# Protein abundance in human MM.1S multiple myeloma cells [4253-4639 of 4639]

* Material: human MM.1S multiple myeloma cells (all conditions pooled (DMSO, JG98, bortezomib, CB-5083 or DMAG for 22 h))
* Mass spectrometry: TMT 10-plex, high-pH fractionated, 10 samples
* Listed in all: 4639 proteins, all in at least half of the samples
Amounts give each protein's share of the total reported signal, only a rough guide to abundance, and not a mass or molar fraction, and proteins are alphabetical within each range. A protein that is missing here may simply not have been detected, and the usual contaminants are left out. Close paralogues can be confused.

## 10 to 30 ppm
gene	accession	name
ARHGAP15	Q53QZ3	Rho GTPase-activating protein 15
CEP350	Q5VT06	Centrosome-associated protein 350
DCAKD	Q8WVC6	Dephospho-CoA kinase domain-containing protein
LENG9	Q96B70	Leukocyte receptor cluster member 9
OSBPL1A	Q9BXW6	Oxysterol-binding protein-related protein 1
SETD3	Q86TU7	Actin-histidine N-methyltransferase
SMARCD1	Q96GM5	SWI/SNF-related matrix-associated actin-dependent regulator of chromatin subfamily D member 1
UBE2D2	P62837	Ubiquitin-conjugating enzyme E2 D2

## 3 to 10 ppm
gene	accession	name
ABCC1	P33527	Multidrug resistance-associated protein 1
ABL2	P42684	Tyrosine-protein kinase ABL2
ACBD6	Q9BR61	Acyl-CoA-binding domain-containing protein 6
ACTR6	Q9GZN1	Actin-related protein 6
ADA2	Q9NZK5	Adenosine deaminase 2
AGRN	O00468	Agrin
AKAP11	Q9UKA4	A-kinase anchor protein 11
AKT2	P31751	RAC-beta serine/threonine-protein kinase
ALCAM	Q13740	CD166 antigen
ANAPC1	Q9H1A4	Anaphase-promoting complex subunit 1
ANAPC10	Q9UM13	Anaphase-promoting complex subunit 10
ANAPC2	Q9UJX6	Anaphase-promoting complex subunit 2
ANAPC4	Q9UJX5	Anaphase-promoting complex subunit 4
ANKMY2	Q8IV38	Ankyrin repeat and MYND domain-containing protein 2
ANKRD28	O15084	Serine/threonine-protein phosphatase 6 regulatory ankyrin repeat subunit A
ANKS1A	Q92625	Ankyrin repeat and SAM domain-containing protein 1A
APOL1	O14791	Apolipoprotein L1
APOL3	O95236	Apolipoprotein L3
ARHGAP11A	Q6P4F7	Rho GTPase-activating protein 11A
ARID1B	Q8NFD5	AT-rich interactive domain-containing protein 1B
ARID5A	Q03989	AT-rich interactive domain-containing protein 5A
ARK2N	Q96B23	Protein ARK2N
ARMC8	Q8IUR7	Armadillo repeat-containing protein 8
ASF1B	Q9NVP2	Histone chaperone ASF1B
ASPM	Q8IZT6	Abnormal spindle-like microcephaly-associated protein
ATF2/ATF7	P15336	Cyclic AMP-dependent transcription factor ATF-2
ATG7	O95352	Ubiquitin-like modifier-activating enzyme ATG7
ATP13A3	Q9H7F0	Polyamine-transporting ATPase 13A3
ATPAF1	Q5TC12	ATP synthase mitochondrial F1 complex assembly factor 1
AVL9	Q8NBF6	Late secretory pathway protein AVL9 homolog
BAK1	Q16611	Bcl-2 homologous antagonist/killer
BCAS3	Q9H6U6	BCAS3 microtubule associated cell migration factor
BCL7C	Q8WUZ0	B-cell CLL/lymphoma 7 protein family member C
BCS1L	Q9Y276	Mitochondrial chaperone BCS1
BIN1	O00499	Myc box-dependent-interacting protein 1
BLOC1S3	Q6QNY0	Biogenesis of lysosome-related organelles complex 1 subunit 3
BLOC1S4	Q9NUP1	Biogenesis of lysosome-related organelles complex 1 subunit 4
BRCA1	P38398	Breast cancer type 1 susceptibility protein
BRD3	Q15059	Bromodomain-containing protein 3
BRI3BP/ARHGEF17	Q8WY22	BRI3-binding protein
BRPF1	P55201	Peregrin
C11orf68	Q9H3H3	UPF0696 protein C11orf68
C17orf75	Q9HAS0	Protein Njmu-R1
C2CD2L	O14523	Phospholipid transfer protein C2CD2L
CABIN1	Q9Y6J0	Calcineurin-binding protein cabin-1
CAMKK2	Q96RR4	Calcium/calmodulin-dependent protein kinase kinase 2
CARNMT1	Q8N4J0	Carnosine N-methyltransferase
CBX6	O95503	Chromobox protein homolog 6
CCDC134	Q9H6E4	Coiled-coil domain-containing protein 134
CCDC28A	Q8IWP9	Coiled-coil domain-containing protein 28A
CCDC91	Q7Z6B0	Coiled-coil domain-containing protein 91
CDCA7L	Q96GN5	Cell division cycle-associated 7-like protein
CDKAL1	Q5VV42	Threonylcarbamoyladenosine tRNA methylthiotransferase
CENPQ	Q7L2Z9	Centromere protein Q
CEP170	Q5SW79	Centrosomal protein of 170 kDa
CFDP1	Q9UEE9	Craniofacial development protein 1
CIC	Q96RK0	Protein capicua homolog
CIR1	Q86X95	Corepressor interacting with RBPJ 1
CLK2	P49760	Dual specificity protein kinase CLK2
CNOT10	Q9H9A5	CCR4-NOT transcription complex subunit 10
COMMD4	Q9H0A8	COMM domain-containing protein 4
COMMD8	Q9NX08	COMM domain-containing protein 8
COPS9	Q8WXC6	COP9 signalosome complex subunit 9
COQ8B	Q96D53	Atypical kinase COQ8B, mitochondrial
CRACR2A	Q9BSW2	EF-hand calcium-binding domain-containing protein 4B
CRCP	O75575	DNA-directed RNA polymerase III subunit RPC9
CRIPT	Q9P021	Cysteine-rich PDZ-binding protein
CTPS2	Q9NRF8	CTP synthase 2
CXXC1	Q9P0U4	CXXC-type zinc finger protein 1
CYHR1	Q6ZMK1	Cysteine and histidine-rich protein 1
DENND4B	O75064	DENN domain-containing protein 4B
DEPDC5	O75140	GATOR1 complex protein DEPDC5
DERL3	Q96Q80	Derlin-3
DFFB	O76075	DNA fragmentation factor subunit beta
DGKE	P52429	Diacylglycerol kinase epsilon
DHPS	P49366	Deoxyhypusine synthase
DHRS11	Q6UWP2	Dehydrogenase/reductase SDR family member 11
DHRS7	Q9Y394	Dehydrogenase/reductase SDR family member 7
DHTKD1	Q96HY7	2-oxoadipate dehydrogenase complex component E1
DHX33	Q9H6R0	ATP-dependent RNA helicase DHX33
DIAPH2	O60879	Protein diaphanous homolog 2
DIP2B	Q9P265	Disco-interacting protein 2 homolog B
DIS3L2	Q8IYB7	DIS3-like exonuclease 2
DLGAP4	Q9Y2H0	Disks large-associated protein 4
DNAJC30	Q96LL9	DnaJ homolog subfamily C member 30, mitochondrial
DPH5	Q9H2P9	Diphthine methyl ester synthase
DVL2	O14641	Segment polarity protein dishevelled homolog DVL-2
E2F4	Q16254	Transcription factor E2F4
EBP	Q15125	3-beta-hydroxysteroid-Delta(8),Delta(7)-isomerase
EFEMP1	Q12805	EGF-containing fibulin-like extracellular matrix protein 1
ELF2	Q15723	ETS-related transcription factor Elf-2
ELL2	O00472	RNA polymerase II elongation factor ELL2
ERCC3	P19447	General transcription and DNA repair factor IIH helicase/translocase subunit XPB
ERCC6L	Q2NKX8	DNA excision repair protein ERCC-6-like
ERGIC2	Q96RQ1	Endoplasmic reticulum-Golgi intermediate compartment protein 2
ESS2	Q96DF8	Splicing factor ESS-2 homolog
EXOC6	Q8TAG9	Exocyst complex component 6
EXOC6B	Q9Y2D4	Exocyst complex component 6B
FAM169A	Q9Y6X4	Soluble lamin-associated protein of 75 kDa
FAM20B	O75063	Glycosaminoglycan xylosylkinase
FASTKD1	Q53R41	FAST kinase domain-containing protein 1, mitochondrial
FBXO28	Q9NVF7	F-box only protein 28
GALNT3	Q14435	Polypeptide N-acetylgalactosaminyltransferase 3
GATD1	Q8NB37	Glutamine amidotransferase-like class 1 domain-containing protein 1
GCAT	O75600	2-amino-3-ketobutyrate coenzyme A ligase, mitochondrial
GNAQ/GNA14/GNA11	P50148	Guanine nucleotide-binding protein G(q) subunit alpha
GPAA1	O43292	GPI-anchor transamidase component GPAA1
GPATCH1	Q9BRR8	G patch domain-containing protein 1
GPN3	Q9UHW5	GPN-loop GTPase 3
GPSM1	Q86YR5	G-protein-signaling modulator 1
GRPEL2	Q8TAA5	GrpE protein homolog 2, mitochondrial
GTF3A	Q92664	Transcription factor IIIA
GTPBP6	O43824	Putative GTP-binding protein 6
HAUS4	Q9H6D7	HAUS augmin-like complex subunit 4
HELZ	P42694	Probable helicase with zinc finger domain
HJURP	Q8NCD3	Holliday junction recognition protein
HLCS	P50747	Biotin--protein ligase
HSD17B11	Q8NBQ5	Estradiol 17-beta-dehydrogenase 11
HTRA2	O43464	Serine protease HTRA2, mitochondrial
HTT	P42858	Huntingtin
IBA57	Q5T440	Iron-sulfur cluster assembly factor IBA57, mitochondrial
IL6ST	P40189	Interleukin-6 receptor subunit beta
ING4	Q9UNL4	Inhibitor of growth protein 4
INO80	Q9ULG1	Chromatin-remodeling ATPase INO80
INO80E	Q8NBZ0	INO80 complex subunit E
INPP1	P49441	Inositol polyphosphate 1-phosphatase
INTS14	Q96SY0	Integrator complex subunit 14
INTS4	Q96HW7	Integrator complex subunit 4
INTS8	Q75QN2	Integrator complex subunit 8
INTS9	Q9NV88	Integrator complex subunit 9
IRAK4	Q9NWZ3	Interleukin-1 receptor-associated kinase 4
IRF3	Q14653	Interferon regulatory factor 3
IRS1	P35568	Insulin receptor substrate 1
ISOC1	Q96CN7	Isochorismatase domain-containing protein 1
JTB	O76095	Protein JTB
KANK2	Q63ZY3	KN motif and ankyrin repeat domain-containing protein 2
KAT7	O95251	Histone acetyltransferase KAT7
KIF20A	O95235	Kinesin-like protein KIF20A
KNL1	Q8NG31	Outer kinetochore KNL1 complex subunit KNL1
LAGE3	Q14657	EKC/KEOPS complex subunit LAGE3
LARP1B	Q659C4	La-related protein 1B
LMBRD1	Q9NUN5	Lysosomal cobalamin transport escort protein LMBD1
LRRC1	Q9BTT6	Leucine-rich repeat-containing protein 1
LRRC41	Q15345	Leucine-rich repeat-containing protein 41
LRRCC1	Q9C099	Leucine-rich repeat and coiled-coil domain-containing protein 1
MACC1	Q6ZN28	Metastasis-associated in colon cancer protein 1
MAP3K7	O43318	Mitogen-activated protein kinase kinase kinase 7
MBD3	O95983	Methyl-CpG-binding domain protein 3
MCL1	Q07820	Induced myeloid leukemia cell differentiation protein Mcl-1
MCRIP2	Q9BUT9	MAPK regulated corepressor interacting protein 2
MCTP2	Q6DN12	Multiple C2 and transmembrane domain-containing protein 2
MCU	Q8NE86	Calcium uniporter protein, mitochondrial
MCUB	Q9NWR8	Calcium uniporter regulatory subunit MCUb, mitochondrial
MED24	O75448	Mediator of RNA polymerase II transcription subunit 24
METTL3	Q86U44	N(6)-adenosine-methyltransferase catalytic subunit METTL3
MGA	Q8IWI9	MAX gene-associated protein
MICOS10	Q5TGZ0	MICOS complex subunit MIC10
MIEN1	Q9BRT3	Migration and invasion enhancer 1
MKLN1	Q9UL63	Muskelin
MLLT1	Q03111	Protein ENL
MLLT6	P55198	Protein AF-17
MNT	Q99583	Max-binding protein MNT
MPHOSPH8	Q99549	M-phase phosphoprotein 8
MRFAP1	Q9Y605	MORF4 family-associated protein 1
MRGBP	Q9NV56	MRG/MORF4L-binding protein
MRPL32	Q9BYC8	Large ribosomal subunit protein bL32m
MRTFB	Q9ULH7	Myocardin-related transcription factor B
MSL1	Q68DK7	Male-specific lethal 1 homolog
MSL2	Q9HCI7	E3 ubiquitin-protein ligase MSL2
MVB12A	Q96EY5	Multivesicular body subunit 12A
MYD88	Q99836	Myeloid differentiation primary response protein MyD88
MYH14	Q7Z406	Myosin-14
MYO19	Q96H55	Unconventional myosin-XIX
NAA40	Q86UY6	N-alpha-acetyltransferase 40
NCBP2AS2	Q69YL0	Protein NCBP2AS2
NCF1C/NCF1/NCF1B	A8MVU1	Putative neutrophil cytosol factor 1C
NCKAP1	Q9Y2A7	Nck-associated protein 1
NDE1	Q9NXR1	Nuclear distribution protein nudE homolog 1
NEK4	P51957	Serine/threonine-protein kinase Nek4
NFATC2IP	Q8NCF5	NFATC2-interacting protein
NFYA	P23511	Nuclear transcription factor Y subunit alpha
NFYC	Q13952	Nuclear transcription factor Y subunit gamma
NKAPD1	Q6ZUT1	Uncharacterized protein NKAPD1
NKIRAS2	Q9NYR9	NF-kappa-B inhibitor-interacting Ras-like protein 2
NSMCE2	Q96MF7	E3 SUMO-protein ligase NSE2
NSUN6	Q8TEA1	tRNA (cytosine(72)-C(5))-methyltransferase NSUN6
NUDT11/NUDT10	Q96G61	Diphosphoinositol polyphosphate phosphohydrolase 3-beta
ODF2	Q5BJF6	Outer dense fiber protein 2
OSGEPL1	Q9H4B0	tRNA N6-adenosine threonylcarbamoyltransferase, mitochondrial
OTUD4	Q01804	OTU domain-containing protein 4
OVCA2	Q8WZ82	Esterase OVCA2
P4HTM	Q9NXG6	Transmembrane prolyl 4-hydroxylase
PARS2	Q7L3T8	Probable proline--tRNA ligase, mitochondrial
PATL1	Q86TB9	Protein PAT1 homolog 1
PDCL	Q13371	Phosducin-like protein
PEX1	O43933	Peroxisomal ATPase PEX1
PI4KB	Q9UBF8	Phosphatidylinositol 4-kinase beta
PIAS4	Q8N2W9	E3 SUMO-protein ligase PIAS4
PIEZO1	Q92508	Piezo-type mechanosensitive ion channel component 1
PIK3C2A	O00443	Phosphatidylinositol 4-phosphate 3-kinase C2 domain-containing subunit alpha
PIK3CG	P48736	Phosphatidylinositol 4,5-bisphosphate 3-kinase catalytic subunit gamma isoform
PINX1	Q96BK5	PIN2/TERF1-interacting telomerase inhibitor 1
PIR	O00625	Pirin
PLA2G15	Q8NCC3	Lysosomal phospholipase A and acyltransferase
PLCG1	P19174	1-phosphatidylinositol 4,5-bisphosphate phosphodiesterase gamma-1
PMS2	P54278	Mismatch repair endonuclease PMS2
PNISR	Q8TF01	Arginine/serine-rich protein PNISR
PNPLA6	Q8IY17	Patatin-like phospholipase domain-containing protein 6
PNPLA8	Q9NP80	Calcium-independent phospholipase A2-gamma
POLR2G	P62487	DNA-directed RNA polymerase II subunit RPB7
PPIL2	Q13356	RING-type E3 ubiquitin-protein ligase PPIL2
PPL	O60437	Periplakin
PPP1R12C	Q9BZL4	Protein phosphatase 1 regulatory subunit 12C
PPP2R5A	Q15172	Serine/threonine-protein phosphatase 2A 56 kDa regulatory subunit alpha isoform
PRAF2	O60831	PRA1 family protein 2
PRKAR1B	P31321	cAMP-dependent protein kinase type I-beta regulatory subunit
PRKAR2B	P31323	cAMP-dependent protein kinase type II-beta regulatory subunit
PTDSS2	Q9BVG9	Phosphatidylserine synthase 2
PTMS	P20962	Parathymosin
PTPN12	Q05209	Tyrosine-protein phosphatase non-receptor type 12
PTPN18	Q99952	Tyrosine-protein phosphatase non-receptor type 18
PYGL	P06737	Glycogen phosphorylase, liver form
QNG1	Q5T6V5	Queuosine 5'-phosphate N-glycosylase/hydrolase
R3HCC1	Q9Y3T6	R3H and coiled-coil domain-containing protein 1
R3HDM4	Q96D70	R3H domain-containing protein 4
RALBP1	Q15311	RalA-binding protein 1
RALGAPB	Q86X10	Ral GTPase-activating protein subunit beta
RAPGEF6	Q8TEU7	Rap guanine nucleotide exchange factor 6
RBKS	Q9H477	Ribokinase
RCCD1	A6NED2	RCC1 domain-containing protein 1
RCHY1	Q96PM5	RING finger and CHY zinc finger domain-containing protein 1
RETREG2	Q8NC44	Reticulophagy regulator 2
RFK	Q969G6	Riboflavin kinase
RGN	Q15493	Regucalcin
RGS10	O43665	Regulator of G-protein signaling 10
RIMOC1	A6NDU8	RAB7A-interacting MON1-CCZ1 complex subunit 1
RNF123	Q5XPI4	E3 ubiquitin-protein ligase RNF123
RNF126	Q9BV68	E3 ubiquitin-protein ligase RNF126
RNF169	Q8NCN4	E3 ubiquitin-protein ligase RNF169
RNF181	Q9P0P0	E3 ubiquitin-protein ligase RNF181
RPP21	Q9H633	Ribonuclease P protein subunit p21
RPP25L	Q8N5L8	Ribonuclease P protein subunit p25-like protein
RPP40	O75818	Ribonuclease P protein subunit p40
RRAGC	Q9HB90	Ras-related GTP-binding protein C
RUFY3	Q7L099	Protein RUFY3
SAAL1	Q96ER3	Protein SAAL1
SARM1	Q6SZW1	NAD(+) hydrolase SARM1
SCCPDH	Q8NBX0	Saccharopine dehydrogenase-like oxidoreductase
SCFD2	Q8WU76	Sec1 family domain-containing protein 2
SCOC	Q9UIL1	Short coiled-coil protein
SCRN3	Q0VDG4	Secernin-3
SEC14L1	Q92503	SEC14-like protein 1
SELENOH	Q8IZQ5	Selenoprotein H
SELENOO	Q9BVL4	Protein adenylyltransferase SelO, mitochondrial
SETD2	Q9BYW2	Histone-lysine N-methyltransferase SETD2
SETDB1	Q15047	Histone-lysine N-methyltransferase SETDB1
SGPL1	O95470	Sphingosine-1-phosphate lyase 1
SHQ1	Q6PI26	Protein SHQ1 homolog
SHROOM3	Q8TF72	Protein Shroom3
SIAE	Q9HAT2	Sialate O-acetylesterase
SIRT6	Q8N6T7	NAD-dependent protein deacylase sirtuin-6
SLC33A1	O00400	Acetyl-coenzyme A transporter 1
SNUPN	O95149	Snurportin-1
SP3	Q02447	Transcription factor Sp3
SPNS1	Q9H2V7	Protein spinster homolog 1
SPRYD4	Q8WW59	SPRY domain-containing protein 4
SPTLC2	O15270	Serine palmitoyltransferase 2
SRBD1	Q8N5C6	S1 RNA-binding domain-containing protein 1
SREK1IP1	Q8N9Q2	Protein SREK1IP1
SRSF8	Q9BRL6	Serine/arginine-rich splicing factor 8
SRXN1	Q9BYN0	Sulfiredoxin-1
STAT6	P42226	Signal transducer and activator of transcription 6
STK17A	Q9UEE5	Serine/threonine-protein kinase 17A
STRIP1/STRIP2	Q5VSL9	Striatin-interacting protein 1
STRN4	Q9NRL3	Striatin-4
STX8	Q9UNK0	Syntaxin-8
SYK	P43405	Tyrosine-protein kinase SYK
SYNE2	Q8WXH0	Nesprin-2
TAF12	Q16514	Transcription initiation factor TFIID subunit 12
TAF6L	Q9Y6J9	TAF6-like RNA polymerase II p300/CBP-associated factor-associated factor 65 kDa subunit 6L
TATDN3	Q17R31	Deoxyribonuclease TATDN3
TBC1D1	Q86TI0	TBC1 domain family member 1
TBC1D10A	Q9BXI6	TBC1 domain family member 10A
TBC1D17	Q9HA65	TBC1 domain family member 17
TECPR1	Q7Z6L1	Tectonin beta-propeller repeat-containing protein 1
TEFM	Q96QE5	Transcription elongation factor, mitochondrial
TFE3	P19532	Transcription factor E3
TIMM17B	O60830	Mitochondrial import inner membrane translocase subunit Tim17-B
TIMM22	Q9Y584	Mitochondrial import inner membrane translocase subunit Tim22
TMC6	Q7Z403	Transmembrane channel-like protein 6
TMEM115	Q12893	Transmembrane protein 115
TMEM135	Q86UB9	Transmembrane protein 135
TNFAIP8	O95379	Tumor necrosis factor alpha-induced protein 8
TNPO2	O14787	Transportin-2
TOP3A	Q13472	DNA topoisomerase 3-alpha
TOR3A	Q9H497	Torsin-3A
TOX4	O94842	TOX high mobility group box family member 4
TRAPPC12	Q8WVT3	Trafficking protein particle complex subunit 12
TRIM11	Q96F44	E3 ubiquitin-protein ligase TRIM11
TSC2	P49815	Tuberin
TTC13	Q8NBP0	Tetratricopeptide repeat protein 13
TTC17	Q96AE7	Tetratricopeptide repeat protein 17
TUT1	Q9H6E5	Speckle targeted PIP5K1A-regulated poly(A) polymerase
TXNDC11	Q6PKC3	Thioredoxin domain-containing protein 11
TXNL4B	Q9NX01	Thioredoxin-like protein 4B
UBE2C	O00762	Ubiquitin-conjugating enzyme E2 C
UBE4B	O95155	Ubiquitin conjugation factor E4 B
UBIAD1	Q9Y5Z9	UbiA prenyltransferase domain-containing protein 1
UBL7	Q96S82	Ubiquitin-like protein 7
UFSP2	Q9NUQ7	Ufm1-specific protease 2
UNC13B	O14795	Protein unc-13 homolog B
UQCC4	Q4G0I0	Ubiquinol-cytochrome c reductase complex assembly factor 4
USP19	O94966	Ubiquitin carboxyl-terminal hydrolase 19
USP20	Q9Y2K6	Ubiquitin carboxyl-terminal hydrolase 20
USP22	Q9UPT9	Ubiquitin carboxyl-terminal hydrolase 22
VGLL4	Q14135	Transcription cofactor vestigial-like protein 4
VHL	P40337	von Hippel-Lindau disease tumor suppressor
VMA12	Q8N511	Vacuolar ATPase assembly protein VMA12
VMA22	Q96NT0	Vacuolar ATPase assembly protein VMA22
VPS11	Q9H270	Vacuolar protein sorting-associated protein 11 homolog
VPS39	Q96JC1	Vam6/Vps39-like protein
VPS41	P49754	Vacuolar protein sorting-associated protein 41 homolog
WDR48	Q8TAF3	WD repeat-containing protein 48
WDR87	Q6ZQQ6	WD repeat-containing protein 87
WDTC1	Q8N5D0	WD and tetratricopeptide repeats protein 1
WWP2	O00308	NEDD4-like E3 ubiquitin-protein ligase WWP2
XPA	P23025	DNA repair protein complementing XP-A cells
YIPF3	Q9GZM5	Protein YIPF3
ZC2HC1A	Q96GY0	Zinc finger C2HC domain-containing protein 1A
ZFAND1	Q8TCF1	AN1-type zinc finger protein 1
ZHX2	Q9Y6X8	Zinc fingers and homeoboxes protein 2
ZNF189	O75820	Zinc finger protein 189
ZNF592	Q92610	Zinc finger protein 592
ZNF609	O15014	Zinc finger protein 609

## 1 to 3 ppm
gene	protein id	name
AGPAT1	Q99943	1-acyl-sn-glycerol-3-phosphate acyltransferase alpha
ANGEL2	Q5VTE6	Protein angel homolog 2
ANO10	Q9NW15	Anoctamin-10
APEX2	Q9UBZ4	DNA-(apurinic or apyrimidinic site) endonuclease 2
ARNT	P27540	Aryl hydrocarbon receptor nuclear translocator
ASCC1	Q8N9N2	Activating signal cointegrator 1 complex subunit 1
BCL7B	Q9BQE9	B-cell CLL/lymphoma 7 protein family member B
BECN1	Q14457	Beclin-1
BSPRY	Q5W0U4	B box and SPRY domain-containing protein
CDKN2AIPNL	Q96HQ2	CDKN2AIP N-terminal-like protein
CEP43	O95684	Centrosomal protein 43
COPS7A	Q9UBW8	COP9 signalosome complex subunit 7a
COX11	Q9Y6N1	Cytochrome c oxidase assembly protein COX11, mitochondrial
CRAT	P43155	Carnitine O-acetyltransferase
ETV6	P41212	Transcription factor ETV6
EXOC5	O00471	Exocyst complex component 5
FERMT1	Q9BQL6	Fermitin family homolog 1
GNPTG	Q9UJJ9	N-acetylglucosamine-1-phosphotransferase subunit gamma
HPSE	Q9Y251	Heparanase
L2HGDH	Q9H9P8	L-2-hydroxyglutarate dehydrogenase, mitochondrial
MKNK2	Q9HBH9	MAP kinase-interacting serine/threonine-protein kinase 2
MYO1B	O43795	Unconventional myosin-Ib
NEDD4L	Q96PU5	E3 ubiquitin-protein ligase NEDD4-like
OTUD7B	Q6GQQ9	OTU domain-containing protein 7B
PI4K2B	Q8TCG2	Phosphatidylinositol 4-kinase type 2-beta
PLEKHA3/PLEKHA8	Q9HB20	Pleckstrin homology domain-containing family A member 3
PTTG1IP	P53801	Pituitary tumor-transforming gene 1 protein-interacting protein
RAB4A	P20338	Ras-related protein Rab-4A
RFX7	Q2KHR2	DNA-binding protein RFX7
SLAIN2	Q9P270	SLAIN motif-containing protein 2
SMAD1	Q15797	Mothers against decapentaplegic homolog 1
SYNJ2BP	P57105	Synaptojanin-2-binding protein
TBC1D22A/TBC1D22B	Q8WUA7	TBC1 domain family member 22A
TEAD1/TEAD4/TEAD3	P28347	Transcriptional enhancer factor TEF-1
TENT5C	Q5VWP2	Terminal nucleotidyltransferase 5C
TMEM256	Q8N2U0	Transmembrane protein 256
TRIT1	Q9H3H1	tRNA dimethylallyltransferase
WDR6	Q9NNW5	tRNA (34-2'-O)-methyltransferase regulator WDR6
WDR73	Q6P4I2	Integrator complex assembly factor WDR73
YIF1B	Q5BJH7	Protein YIF1B
YY1AP1/GON4L	Q9H869	YY1-associated protein 1

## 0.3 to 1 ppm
gene	protein id	protein name
CENPX	A8MT69	Centromere protein X
SPG7	Q9UQ90	Mitochondrial inner membrane m-AAA protease component paraplegin
ZCCHC7	Q8N3Z6	Zinc finger CCHC domain-containing protein 7

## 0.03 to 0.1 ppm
symbol	protein id	protein
CDAN1	Q8IWY9	Codanin-1